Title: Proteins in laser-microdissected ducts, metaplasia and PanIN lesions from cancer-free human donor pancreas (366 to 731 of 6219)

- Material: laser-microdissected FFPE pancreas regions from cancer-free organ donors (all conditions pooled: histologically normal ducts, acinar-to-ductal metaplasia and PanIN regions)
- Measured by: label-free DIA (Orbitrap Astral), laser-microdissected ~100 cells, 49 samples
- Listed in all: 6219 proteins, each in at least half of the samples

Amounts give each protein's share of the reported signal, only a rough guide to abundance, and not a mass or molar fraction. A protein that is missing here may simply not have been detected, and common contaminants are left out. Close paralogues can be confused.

SPTBN1 (Spectrin beta chain, non-erythrocytic 1) [Q01082]: 0.046%; PSMA4 (Proteasome subunit alpha type-4) [P25789]: 0.045%; ACADVL (Very long-chain specific acyl-CoA dehydrogenase, mitochondrial) [P49748]: 0.045%; VDAC2 (Non-selective voltage-gated ion channel VDAC2) [P45880]: 0.045%; SDHA (Succinate dehydrogenase [ubiquinone] flavoprotein subunit, mitochondrial) [P31040]: 0.045%; ATP5PO (ATP synthase peripheral stalk subunit OSCP, mitochondrial) [P48047]: 0.044%; CTSE (Cathepsin E) [P14091]: 0.044%; THADA (tRNA (32-2'-O)-methyltransferase regulator THADA) [Q6YHU6]: 0.044%; HNRNPDL (Heterogeneous nuclear ribonucleoprotein D-like) [O14979]: 0.044%; PGM2 (Phosphopentomutase) [Q96G03]: 0.044%; ACADM (Medium-chain specific acyl-CoA dehydrogenase, mitochondrial) [P11310]: 0.044%; NIPSNAP2 (Protein NipSnap homolog 2) [O75323]: 0.044%; AMY2A (Pancreatic alpha-amylase) [P04746]: 0.044%; SLC25A24 (Mitochondrial adenyl nucleotide antiporter SLC25A24) [Q6NUK1]: 0.044%; ABHD14B (Putative protein-lysine deacylase ABHD14B) [Q96IU4]: 0.044%; COPB2 (Coatomer subunit beta') [P35606]: 0.043%; CROCC (Rootletin) [Q5TZA2]: 0.043%.
PURA (Transcriptional activator protein Pur-alpha) [Q00577]: 0.043%; NIBAN2 (Protein Niban 2) [Q96TA1]: 0.043%; APEX1 (DNA repair nuclease/redox regulator APEX1) [P27695]: 0.043%; GPI (Glucose-6-phosphate isomerase) [P06744]: 0.043%; ETFA (Electron transfer flavoprotein subunit alpha, mitochondrial) [P13804]: 0.043%; MYL12B/MYL12A (Myosin regulatory light chain 12B) [O14950]: 0.043%; DPYSL2 (Dihydropyrimidinase-related protein 2) [Q16555]: 0.042%; ST13 (Hsc70-interacting protein) [P50502]: 0.042%; GSS (Glutathione synthetase) [P48637]: 0.042%; ETHE1 (Persulfide dioxygenase ETHE1, mitochondrial) [O95571]: 0.042%; RPL38 (Large ribosomal subunit protein eL38) [P63173]: 0.042%; PSMC6 (26S proteasome regulatory subunit 10B) [P62333]: 0.042%; MUC5AC (Mucin-5AC) [P98088]: 0.042%; AK3 (GTP:AMP phosphotransferase AK3, mitochondrial) [Q9UIJ7]: 0.042%; COX7A2 (Cytochrome c oxidase subunit 7A2, mitochondrial) [P14406]: 0.042%; H2AZ1/H2AZ2 (Histone H2A.Z) [P0C0S5]: 0.041%; ECH1 (Delta(3,5)-Delta(2,4)-dienoyl-CoA isomerase, mitochondrial) [Q13011]: 0.041%.
RPL17 (Large ribosomal subunit protein uL22) [P18621]: 0.041%; HK1 (Hexokinase-1) [P19367]: 0.041%; LMAN2 (Vesicular integral-membrane protein VIP36) [Q12907]: 0.041%; HYOU1 (Hypoxia up-regulated protein 1) [Q9Y4L1]: 0.041%; HSPG2 (Basement membrane-specific heparan sulfate proteoglycan core protein) [P98160]: 0.041%; SPR (Sepiapterin reductase) [P35270]: 0.041%; SND1 (Staphylococcal nuclease domain-containing protein 1) [Q7KZF4]: 0.041%; IVD (Isovaleryl-CoA dehydrogenase, mitochondrial) [P26440]: 0.041%; ACTR3 (Actin-related protein 3) [P61158]: 0.041%; HNRNPUL2 (Heterogeneous nuclear ribonucleoprotein U-like protein 2) [Q1KMD3]: 0.04%; SSR1 (Translocon-associated protein subunit alpha) [P43307]: 0.04%; JUP (Junction plakoglobin) [P14923]: 0.04%; PA2G4 (Proliferation-associated protein 2G4) [Q9UQ80]: 0.04%; RPL7 (Large ribosomal subunit protein uL30) [P18124]: 0.04%; U2AF2 (Splicing factor U2AF 65 kDa subunit) [P26368]: 0.04%; SYPL1 (Synaptophysin-like protein 1) [Q16563]: 0.04%; NAMPT (Nicotinamide phosphoribosyltransferase) [P43490]: 0.04%.
RPS24 (Small ribosomal subunit protein eS24) [P62847]: 0.04%; SULT1C2 (Sulfotransferase 1C2) [O00338]: 0.04%; LANCL1 (Glutathione S-transferase LANCL1) [O43813]: 0.04%; PGLS (6-phosphogluconolactonase) [O95336]: 0.04%; CTTN (Src substrate cortactin) [Q14247]: 0.039%; UBE2N (Ubiquitin-conjugating enzyme E2 N) [P61088]: 0.039%; RNPEP (Aminopeptidase B) [Q9H4A4]: 0.039%; GATC (Glutamyl-tRNA(Gln) amidotransferase subunit C, mitochondrial) [O43716]: 0.039%; MPST (3-mercaptopyruvate sulfurtransferase) [P25325]: 0.039%; CST3 (Cystatin-C) [P01034]: 0.039%; RPL26 (Large ribosomal subunit protein uL24) [P61254]: 0.039%; ARHGDIA (Rho GDP-dissociation inhibitor 1) [P52565]: 0.039%; BDH2 (Dehydrogenase/reductase SDR family member 6) [Q9BUT1]: 0.039%; CCT3 (T-complex protein 1 subunit gamma) [P49368]: 0.039%; EIF4A3 (Eukaryotic initiation factor 4A-III) [P38919]: 0.038%; PRKAA1 (5'-AMP-activated protein kinase catalytic subunit alpha-1) [Q13131]: 0.038%; HLA-A (HLA class I histocompatibility antigen, A alpha chain) [P04439]: 0.038%.
SERPINA1 (Alpha-1-antitrypsin) [P01009]: 0.038%; NUDT21 (Cleavage and polyadenylation specificity factor subunit 5) [O43809]: 0.038%; HBB (Hemoglobin subunit beta) [P68871]: 0.038%; VWA5A (von Willebrand factor A domain-containing protein 5A) [O00534]: 0.038%; GNB2 (Guanine nucleotide-binding protein G(I)/G(S)/G(T) subunit beta-2) [P62879]: 0.038%; TMPO (Lamina-associated polypeptide 2, isoform alpha) [P42166]: 0.038%; COX4I1 (Cytochrome c oxidase subunit 4 isoform 1, mitochondrial) [P13073]: 0.038%; LRRC59 (Leucine-rich repeat-containing protein 59) [Q96AG4]: 0.038%; DNM2 (Dynamin-2) [P50570]: 0.038%; EIF4B (Eukaryotic translation initiation factor 4B) [P23588]: 0.038%; RTN4 (Reticulon-4) [Q9NQC3]: 0.038%; ADH5 (Alcohol dehydrogenase class-3) [P11766]: 0.038%; ALYREF (THO complex subunit 4) [Q86V81]: 0.038%; BSG (Basigin) [P35613]: 0.037%; GFUS (GDP-L-fucose synthase) [Q13630]: 0.037%; RPS15A (Small ribosomal subunit protein uS8) [P62244]: 0.037%; RPL18A (Large ribosomal subunit protein eL20) [Q02543]: 0.037%.
PDCD4 (Programmed cell death protein 4) [Q53EL6]: 0.037%; GOLM1 (Golgi membrane protein 1) [Q8NBJ4]: 0.037%; PSMB2 (Proteasome subunit beta type-2) [P49721]: 0.037%; MCU (Calcium uniporter protein, mitochondrial) [Q8NE86]: 0.037%; ATP5ME (ATP synthase F(0) complex subunit e, mitochondrial) [P56385]: 0.037%; RPL27 (Large ribosomal subunit protein eL27) [P61353]: 0.037%; PABPC1 (Polyadenylate-binding protein 1) [P11940]: 0.037%; ACO2 (Aconitate hydratase, mitochondrial) [Q99798]: 0.037%; RPLP1 (Large ribosomal subunit protein P1) [P05386]: 0.037%; COX5B (Cytochrome c oxidase subunit 5B, mitochondrial) [P10606]: 0.037%; NOP58 (Nucleolar protein 58) [Q9Y2X3]: 0.037%; RNH1 (Ribonuclease inhibitor) [P13489]: 0.037%; CAND1 (Cullin-associated NEDD8-dissociated protein 1) [Q86VP6]: 0.036%; TST (Thiosulfate sulfurtransferase) [Q16762]: 0.036%; BCAP31 (B-cell receptor-associated protein 31) [P51572]: 0.036%; TGM2 (Protein-glutamine gamma-glutamyltransferase 2) [P21980]: 0.036%; TXNDC5 (Thioredoxin domain-containing protein 5) [Q8NBS9]: 0.036%.
AKR7A3 (Aldo-keto reductase family 7 member A3) [O95154]: 0.036%; VPS26A (Vacuolar protein sorting-associated protein 26A) [O75436]: 0.036%; HDHD3 (Haloacid dehalogenase-like hydrolase domain-containing protein 3) [Q9BSH5]: 0.036%; ATP5MF (ATP synthase F(0) complex subunit f, mitochondrial) [P56134]: 0.036%; CCT2 (T-complex protein 1 subunit beta) [P78371]: 0.036%; RPL30 (Large ribosomal subunit protein eL30) [P62888]: 0.036%; MUC6 (Mucin-6) [Q6W4X9]: 0.036%; SEPTIN9 (Septin-9) [Q9UHD8]: 0.036%; CPA2 (Carboxypeptidase A2) [P48052]: 0.036%; RBM14 (RNA-binding protein 14) [Q96PK6]: 0.036%; GSTK1 (Glutathione S-transferase kappa 1) [Q9Y2Q3]: 0.035%; SUCLG1 (Succinate--CoA ligase [ADP/GDP-forming] subunit alpha, mitochondrial) [P53597]: 0.035%; PPL (Periplakin) [O60437]: 0.035%; RAB5C (Ras-related protein Rab-5C) [P51148]: 0.035%; CCT4 (T-complex protein 1 subunit delta) [P50991]: 0.035%; OLFM4 (Olfactomedin-4) [Q6UX06]: 0.035%; CORO1B (Coronin-1B) [Q9BR76]: 0.035%.
LDHB (L-lactate dehydrogenase B chain) [P07195]: 0.035%; CKAP4 (Cytoskeleton-associated protein 4) [Q07065]: 0.035%; DYNC1H1 (Cytoplasmic dynein 1 heavy chain 1) [Q14204]: 0.035%; HNRNPH3 (Heterogeneous nuclear ribonucleoprotein H3) [P31942]: 0.035%; IMMT (MICOS complex subunit MIC60) [Q16891]: 0.035%; EIF4H (Eukaryotic translation initiation factor 4H) [Q15056]: 0.035%; FAHD1 (Oxaloacetate tautomerase FAHD1, mitochondrial) [Q6P587]: 0.035%; TCP1 (T-complex protein 1 subunit alpha) [P17987]: 0.035%; KPNB1 (Importin subunit beta-1) [Q14974]: 0.035%; LAD1 (Ladinin-1) [O00515]: 0.035%; PPP1CA (Serine/threonine-protein phosphatase PP1-alpha catalytic subunit) [P62136]: 0.035%; RPS19 (Small ribosomal subunit protein eS19) [P39019]: 0.035%; HSD17B4 (Peroxisomal multifunctional enzyme type 2) [P51659]: 0.035%; SYNE1 (Nesprin-1) [Q8NF91]: 0.034%; PNN (Pinin) [Q9H307]: 0.034%; PSMA7 (Proteasome subunit alpha type-7) [O14818]: 0.034%; MACROH2A2 (Core histone macro-H2A.2) [Q9P0M6]: 0.034%.
CCT6B (T-complex protein 1 subunit zeta-2) [Q92526]: 0.034%; RPL35A (Large ribosomal subunit protein eL33) [P18077]: 0.034%; UGP2 (UTP--glucose-1-phosphate uridylyltransferase) [Q16851]: 0.034%; STT3A (Dolichyl-diphosphooligosaccharide--protein glycosyltransferase subunit STT3A) [P46977]: 0.034%; FKBP2 (Peptidyl-prolyl cis-trans isomerase FKBP2) [P26885]: 0.034%; RAB6A (Ras-related protein Rab-6A) [P20340]: 0.034%; YWHAH (14-3-3 protein eta) [Q04917]: 0.034%; CCT6A (T-complex protein 1 subunit zeta) [P40227]: 0.034%; TBCA (Tubulin-specific chaperone A) [O75347]: 0.034%; RAP1A (Ras-related protein Rap-1A) [P62834]: 0.033%; GNAS (Guanine nucleotide-binding protein G(s) subunit alpha isoforms XLas) [Q5JWF2]: 0.033%; MAOB (Amine oxidase [flavin-containing] B) [P27338]: 0.033%; PRKDC (DNA-dependent protein kinase catalytic subunit) [P78527]: 0.033%; UGDH (UDP-glucose 6-dehydrogenase) [O60701]: 0.033%; STIP1 (Stress-induced-phosphoprotein 1) [P31948]: 0.033%; TMED10 (Transmembrane emp24 domain-containing protein 10) [P49755]: 0.033%; FLOT1 (Flotillin-1) [O75955]: 0.033%.
DHRS7 (Dehydrogenase/reductase SDR family member 7) [Q9Y394]: 0.033%; CRIP1 (Cysteine-rich protein 1) [P50238]: 0.033%; RAN (GTP-binding nuclear protein Ran) [P62826]: 0.033%; LGALS3BP (Galectin-3-binding protein) [Q08380]: 0.033%; NANS (N-acetylneuraminate-9-phosphate synthase) [Q9NR45]: 0.033%; GPX1 (Glutathione peroxidase 1) [P07203]: 0.033%; SF3B2 (Splicing factor 3B subunit 2) [Q13435]: 0.033%; PAFAH1B2 (Platelet-activating factor acetylhydrolase IB subunit alpha2) [P68402]: 0.032%; RPL23 (Large ribosomal subunit protein uL14) [P62829]: 0.032%; CHDH (Choline dehydrogenase, mitochondrial) [Q8NE62]: 0.032%; NOP56 (Nucleolar protein 56) [O00567]: 0.032%; EPB41L1 (Band 4.1-like protein 1) [Q9H4G0]: 0.032%; SSBP1 (Single-stranded DNA-binding protein, mitochondrial) [Q04837]: 0.032%; ERP44 (Endoplasmic reticulum resident protein 44) [Q9BS26]: 0.032%; RPL13A (Large ribosomal subunit protein uL13) [P40429]: 0.032%; CHCHD2P9/CHCHD2 (Putative coiled-coil-helix-coiled-coil-helix domain-containing protein CHCHD2P9, mitochondrial) [Q5T1J5]: 0.032%; RAB27A (Ras-related protein Rab-27A) [P51159]: 0.032%.
ECI1 (Enoyl-CoA delta isomerase 1, mitochondrial) [P42126]: 0.032%; PGRMC1 (Membrane-associated progesterone receptor component 1) [O00264]: 0.032%; C11orf54 (Ester hydrolase C11orf54) [Q9H0W9]: 0.032%; RPL24 (Large ribosomal subunit protein eL24) [P83731]: 0.032%; SQOR (Sulfide:quinone oxidoreductase, mitochondrial) [Q9Y6N5]: 0.032%; ITGB1 (Integrin beta-1) [P05556]: 0.032%; MESD (LRP chaperone MESD) [Q14696]: 0.032%; LMAN1 (Protein ERGIC-53) [P49257]: 0.032%; PRKCSH (Glucosidase 2 subunit beta) [P14314]: 0.031%; ERH (Enhancer of rudimentary homolog) [P84090]: 0.031%; ASAH1 (Acid ceramidase) [Q13510]: 0.031%; PTGR1 (Prostaglandin reductase 1) [Q14914]: 0.031%; MLEC (Malectin) [Q14165]: 0.031%; SH3BGRL3 (SH3 domain-binding glutamic acid-rich-like protein 3) [Q9H299]: 0.031%; GATD3 (Glutamine amidotransferase-like class 1 domain-containing protein 3, mitochondrial) [P0DPI2]: 0.031%; PSMB6 (Proteasome subunit beta type-6) [P28072]: 0.031%; HADH (Hydroxyacyl-coenzyme A dehydrogenase, mitochondrial) [Q16836]: 0.031%.
PABPN1 (Polyadenylate-binding protein 2) [Q86U42]: 0.031%; CDC42 (Cell division control protein 42 homolog) [P60953]: 0.031%; RAB7A (Ras-related protein Rab-7a) [P51149]: 0.031%; C1QBP (Complement component 1 Q subcomponent-binding protein, mitochondrial) [Q07021]: 0.031%; ANXA7 (Annexin A7) [P20073]: 0.031%; ERP29 (Endoplasmic reticulum resident protein 29) [P30040]: 0.031%; SRSF10 (Serine/arginine-rich splicing factor 10) [O75494]: 0.031%; REEP5 (Receptor expression-enhancing protein 5) [Q00765]: 0.031%; SRRT (Serrate RNA effector molecule homolog) [Q9BXP5]: 0.031%; HNRNPH2 (Heterogeneous nuclear ribonucleoprotein H2) [P55795]: 0.031%; PAFAH1B3 (Platelet-activating factor acetylhydrolase IB subunit alpha1) [Q15102]: 0.03%; TXNDC17 (Thioredoxin domain-containing protein 17) [Q9BRA2]: 0.03%; LIMA1 (LIM domain and actin-binding protein 1) [Q9UHB6]: 0.03%; CAST (Calpastatin) [P20810]: 0.03%; GP2 (Pancreatic secretory granule membrane major glycoprotein GP2) [P55259]: 0.03%; EWSR1 (RNA-binding protein EWS) [Q01844]: 0.03%; POLR2A (DNA-directed RNA polymerase II subunit RPB1) [P24928]: 0.03%.
ACTA1 (Actin, alpha skeletal muscle) [P68133]: 0.03%; CIRBP (Cold-inducible RNA-binding protein) [Q14011]: 0.03%; TP53I3 (Quinone oxidoreductase PIG3) [Q53FA7]: 0.03%; ELAVL1 (ELAV-like protein 1) [Q15717]: 0.03%; PKP3 (Plakophilin-3) [Q9Y446]: 0.03%; ALDH6A1 (Methylmalonate-semialdehyde/malonate-semialdehyde dehydrogenase [acylating], mitochondrial) [Q02252]: 0.03%; NDUFS1 (NADH-ubiquinone oxidoreductase 75 kDa subunit, mitochondrial) [P28331]: 0.029%; OTUB1 (Ubiquitin thioesterase OTUB1) [Q96FW1]: 0.029%; PSMB1 (Proteasome subunit beta type-1) [P20618]: 0.029%; LEMD2 (LEM domain-containing protein 2) [Q8NC56]: 0.029%; HEXB (Beta-hexosaminidase subunit beta) [P07686]: 0.029%; CUTA (Protein CutA) [O60888]: 0.029%; RCC1 (Regulator of chromosome condensation) [P18754]: 0.029%; TSTD1 (Thiosulfate:glutathione sulfurtransferase) [Q8NFU3]: 0.029%; VAT1 (Synaptic vesicle membrane protein VAT-1 homolog) [Q99536]: 0.029%; PGD (6-phosphogluconate dehydrogenase, decarboxylating) [P52209]: 0.029%; CYCS (Cytochrome c) [P99999]: 0.029%.
NAPRT (Nicotinate phosphoribosyltransferase) [Q6XQN6]: 0.029%; RAB27B (Ras-related protein Rab-27B) [O00194]: 0.029%; SF3B3 (Splicing factor 3B subunit 3) [Q15393]: 0.029%; TM9SF2 (Transmembrane 9 superfamily member 2) [Q99805]: 0.029%; RPL11 (Large ribosomal subunit protein uL5) [P62913]: 0.029%; UBE2V2 (Ubiquitin-conjugating enzyme E2 variant 2) [Q15819]: 0.029%; MAT2B (Methionine adenosyltransferase 2 subunit beta) [Q9NZL9]: 0.029%; SNRPD1 (Small nuclear ribonucleoprotein Sm D1) [P62314]: 0.029%; PPP1R1B (Protein phosphatase 1 regulatory subunit 1B) [Q9UD71]: 0.029%; CSTB (Cystatin-B) [P04080]: 0.029%; COL6A3 (Collagen alpha-3(VI) chain) [P12111]: 0.029%; DCXR (L-xylulose reductase) [Q7Z4W1]: 0.028%; PARP1 (Poly [ADP-ribose] polymerase 1) [P09874]: 0.028%; ARPC5 (Actin-related protein 2/3 complex subunit 5) [O15511]: 0.028%; COL4A2 (Collagen alpha-2(IV) chain) [P08572]: 0.028%; U2AF1 (Splicing factor U2AF 35 kDa subunit) [Q01081]: 0.028%; ATP5PD (ATP synthase peripheral stalk subunit d, mitochondrial) [O75947]: 0.028%.
GET3 (ATPase GET3) [O43681]: 0.028%; PSPC1 (Paraspeckle component 1) [Q8WXF1]: 0.028%; COMT (Catechol O-methyltransferase) [P21964]: 0.028%; NPEPPS (Puromycin-sensitive aminopeptidase) [P55786]: 0.028%; SLC25A1 (Tricarboxylate transport protein, mitochondrial) [P53007]: 0.028%; PPP2CB (Serine/threonine-protein phosphatase 2A catalytic subunit beta isoform) [P62714]: 0.028%; TUBB2A (Tubulin beta-2A chain) [Q13885]: 0.027%; PDHA1 (Pyruvate dehydrogenase E1 component subunit alpha, somatic form, mitochondrial) [P08559]: 0.027%; ACTR2 (Actin-related protein 2) [P61160]: 0.027%; CDH1 (Cadherin-1) [P12830]: 0.027%; ACAT2 (Acetyl-CoA acetyltransferase, cytosolic) [Q9BWD1]: 0.027%; COPG1 (Coatomer subunit gamma-1) [Q9Y678]: 0.027%; SYTL5 (Synaptotagmin-like protein 5) [Q8TDW5]: 0.027%; FABP5 (Fatty acid-binding protein 5) [Q01469]: 0.027%; LYPLA1 (Acyl-protein thioesterase 1) [O75608]: 0.027%; GRHPR (Glyoxylate reductase/hydroxypyruvate reductase) [Q9UBQ7]: 0.027%; RPS12 (Small ribosomal subunit protein eS12) [P25398]: 0.027%.
TFG (Protein TFG) [Q92734]: 0.027%; ITGA3 (Integrin alpha-3) [P26006]: 0.027%; EIF4A1 (Eukaryotic initiation factor 4A-I) [P60842]: 0.027%; PCYT1A (Choline-phosphate cytidylyltransferase A) [P49585]: 0.027%; VPS35 (Vacuolar protein sorting-associated protein 35) [Q96QK1]: 0.027%; NDUFV2 (NADH dehydrogenase [ubiquinone] flavoprotein 2, mitochondrial) [P19404]: 0.027%; PSMA5 (Proteasome subunit alpha type-5) [P28066]: 0.027%; CCT7 (T-complex protein 1 subunit eta) [Q99832]: 0.027%; ARL6IP5 (PRA1 family protein 3) [O75915]: 0.027%; DDB1 (DNA damage-binding protein 1) [Q16531]: 0.027%; ATP5PB (ATP synthase peripheral stalk subunit b, mitochondrial) [P24539]: 0.027%; LRPPRC (Leucine-rich PPR motif-containing protein, mitochondrial) [P42704]: 0.027%; CAPZB (F-actin-capping protein subunit beta) [P47756]: 0.027%; SNRPB2 (U2 small nuclear ribonucleoprotein B'') [P08579]: 0.026%; CAPZA2 (F-actin-capping protein subunit alpha-2) [P47755]: 0.026%; DDX1 (ATP-dependent RNA helicase DDX1) [Q92499]: 0.026%; ARCN1 (Coatomer subunit delta) [P48444]: 0.026%.
DYNLRB1 (Dynein light chain roadblock-type 1) [Q9NP97]: 0.026%; NSF (Vesicle-fusing ATPase) [P46459]: 0.026%; ARF6 (ADP-ribosylation factor 6) [P62330]: 0.026%; RAD23B (UV excision repair protein RAD23 homolog B) [P54727]: 0.026%; REG3A (Regenerating islet-derived protein 3-alpha) [Q06141]: 0.026%; DECR1 (2,4-dienoyl-CoA reductase [(3E)-enoyl-CoA-producing], mitochondrial) [Q16698]: 0.026%; EIF5A (Eukaryotic translation initiation factor 5A-1) [P63241]: 0.026%; PSME2 (Proteasome activator complex subunit 2) [Q9UL46]: 0.026%; DAD1 (Dolichyl-diphosphooligosaccharide--protein glycosyltransferase subunit DAD1) [P61803]: 0.026%; CCAR2 (Cell cycle and apoptosis regulator protein 2) [Q8N163]: 0.026%; SLC25A11 (Mitochondrial 2-oxoglutarate/malate carrier protein) [Q02978]: 0.026%; H1-10 (Histone H1.10) [Q92522]: 0.026%; NUP93 (Nuclear pore complex protein Nup93) [Q8N1F7]: 0.026%; HBA1 (Hemoglobin subunit alpha) [P69905]: 0.025%; AP1G1 (AP-1 complex subunit gamma-1) [O43747]: 0.025%; CAT (Catalase) [P04040]: 0.025%; LIN7C (Protein lin-7 homolog C) [Q9NUP9]: 0.025%.
PSMB4 (Proteasome subunit beta type-4) [P28070]: 0.025%; VTA1 (Vacuolar protein sorting-associated protein VTA1 homolog) [Q9NP79]: 0.025%; SCARB2 (Lysosome membrane protein 2) [Q14108]: 0.025%; PRDX4 (Peroxiredoxin-4) [Q13162]: 0.025%; SERPING1 (Plasma protease C1 inhibitor) [P05155]: 0.025%; SUCLG2 (Succinate--CoA ligase [GDP-forming] subunit beta, mitochondrial) [Q96I99]: 0.025%; TMED4 (Transmembrane emp24 domain-containing protein 4) [Q7Z7H5]: 0.025%; SDHB (Succinate dehydrogenase [ubiquinone] iron-sulfur subunit, mitochondrial) [P21912]: 0.025%; CPNE3 (Copine-3) [O75131]: 0.025%; ACTR1A (Alpha-centractin) [P61163]: 0.025%; SUMO1 (Small ubiquitin-related modifier 1) [P63165]: 0.025%; PDCD6IP (Programmed cell death 6-interacting protein) [Q8WUM4]: 0.025%; HSD17B2 (17-beta-hydroxysteroid dehydrogenase type 2) [P37059]: 0.025%; AMBP (Protein AMBP) [P02760]: 0.025%; FUBP3 (Far upstream element-binding protein 3) [Q96I24]: 0.025%; ATIC (Bifunctional purine biosynthesis protein ATIC) [P31939]: 0.025%; DSG2 (Desmoglein-2) [Q14126]: 0.025%.
SNRNP200 (U5 small nuclear ribonucleoprotein 200 kDa helicase) [O75643]: 0.025%; GNAI2 (Guanine nucleotide-binding protein G(i) subunit alpha-2) [P04899]: 0.024%; USP5 (Ubiquitin carboxyl-terminal hydrolase 5) [P45974]: 0.024%; RPS20 (Small ribosomal subunit protein uS10) [P60866]: 0.024%; CCT5 (T-complex protein 1 subunit epsilon) [P48643]: 0.024%; ADD1 (Alpha-adducin) [P35611]: 0.024%; ARL1 (ADP-ribosylation factor-like protein 1) [P40616]: 0.024%; EDF1 (Endothelial differentiation-related factor 1) [O60869]: 0.024%; FLOT2 (Flotillin-2) [Q14254]: 0.024%; EMD (Emerin) [P50402]: 0.024%; ALDH5A1 (Succinate-semialdehyde dehydrogenase, mitochondrial) [P51649]: 0.024%; MYO1C (Unconventional myosin-Ic) [O00159]: 0.024%; DKC1 (H/ACA ribonucleoprotein complex subunit DKC1) [O60832]: 0.024%; SSB (Lupus La protein) [P05455]: 0.024%; NDUFC2 (NADH dehydrogenase [ubiquinone] 1 subunit C2) [O95298]: 0.024%; RBM39 (RNA-binding protein 39) [Q14498]: 0.024%; PCMT1 (Protein-L-isoaspartate(D-aspartate) O-methyltransferase) [P22061]: 0.024%.
PTGES3 (Prostaglandin E synthase 3) [Q15185]: 0.024%; USP14 (Ubiquitin carboxyl-terminal hydrolase 14) [P54578]: 0.024%; PDXDC1 (Pyridoxal-dependent decarboxylase domain-containing protein 1) [Q6P996]: 0.024%; LMO7 (LIM domain only protein 7) [Q8WWI1]: 0.024%; GALE (UDP-glucose 4-epimerase) [Q14376]: 0.024%; ACP1 (Low molecular weight phosphotyrosine protein phosphatase) [P24666]: 0.024%; COL6A1 (Collagen alpha-1(VI) chain) [P12109]: 0.024%; HKDC1 (Hexokinase HKDC1) [Q2TB90]: 0.024%; API5 (Apoptosis inhibitor 5) [Q9BZZ5]: 0.024%; GOT1 (Aspartate aminotransferase, cytoplasmic) [P17174]: 0.024%; EIF3A (Eukaryotic translation initiation factor 3 subunit A) [Q14152]: 0.024%; MAGOH/MAGOHB (Protein mago nashi homolog) [P61326]: 0.024%; DLD (Dihydrolipoyl dehydrogenase, mitochondrial) [P09622]: 0.024%; HGD (Homogentisate 1,2-dioxygenase) [Q93099]: 0.024%; DEK (Protein DEK) [P35659]: 0.024%; LUM (Lumican) [P51884]: 0.024%; ERGIC1 (Endoplasmic reticulum-Golgi intermediate compartment protein 1) [Q969X5]: 0.024%.
SRP14 (Signal recognition particle 14 kDa protein) [P37108]: 0.023%; SARNP (SAP domain-containing ribonucleoprotein) [P82979]: 0.023%; TXNL1 (Thioredoxin-like protein 1) [O43396]: 0.023%; CAPS (Calcyphosin) [Q13938]: 0.023%; AKR7A2 (Aflatoxin B1 aldehyde reductase member 2) [O43488]: 0.023%; NUCB1 (Nucleobindin-1) [Q02818]: 0.023%; IGKC (Immunoglobulin kappa constant) [P01834]: 0.023%; ATP2A2 (Sarcoplasmic/endoplasmic reticulum calcium ATPase 2) [P16615]: 0.023%; ACLY (ATP-citrate synthase) [P53396]: 0.023%; FH (Fumarate hydratase, mitochondrial) [P07954]: 0.023%; TMEM97 (Sigma intracellular receptor 2) [Q5BJF2]: 0.023%; ARF3/ARF1 (ADP-ribosylation factor 3) [P61204]: 0.023%; DHX15 (ATP-dependent RNA helicase DHX15) [O43143]: 0.023%; ALDH7A1 (Alpha-aminoadipic semialdehyde dehydrogenase) [P49419]: 0.023%; SORD (Sorbitol dehydrogenase) [Q00796]: 0.023%; ILF3 (Interleukin enhancer-binding factor 3) [Q12906]: 0.023%; PPP2R1A (Serine/threonine-protein phosphatase 2A 65 kDa regulatory subunit A alpha isoform) [P30153]: 0.023%.
EIF6 (Eukaryotic translation initiation factor 6) [P56537]: 0.023%; MAT2A (S-adenosylmethionine synthase isoform type-2) [P31153]: 0.023%; LSM3 (U6 snRNA-associated Sm-like protein LSm3) [P62310]: 0.023%; DARS1 (Aspartate--tRNA ligase, cytoplasmic) [P14868]: 0.023%; EFHD2 (EF-hand domain-containing protein D2) [Q96C19]: 0.023%; VARS1 (Valine--tRNA ligase) [P26640]: 0.023%; APMAP (Adipocyte plasma membrane-associated protein) [Q9HDC9]: 0.023%; RCC2 (Protein RCC2) [Q9P258]: 0.023%; MAPK1 (Mitogen-activated protein kinase 1) [P28482]: 0.023%.